CHLRE_14g618400v5, ABC transporter domain-containing protein, Chlamydomonas reinhardtii

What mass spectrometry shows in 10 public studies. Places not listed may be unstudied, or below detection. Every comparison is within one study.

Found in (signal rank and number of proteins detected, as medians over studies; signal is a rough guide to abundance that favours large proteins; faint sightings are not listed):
- cultured cells	rank 2400 of 3500 (7 studies, 1100 to 4300)

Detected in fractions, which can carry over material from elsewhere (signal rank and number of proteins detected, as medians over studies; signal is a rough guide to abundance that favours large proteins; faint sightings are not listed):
- cultured cells, extracellular vesicles	rank 81 of 1400 (1 study)
- cultured cells, cilia	rank 170 of 820 (1 study)
- cilia	rank 230 of 1100 (1 study)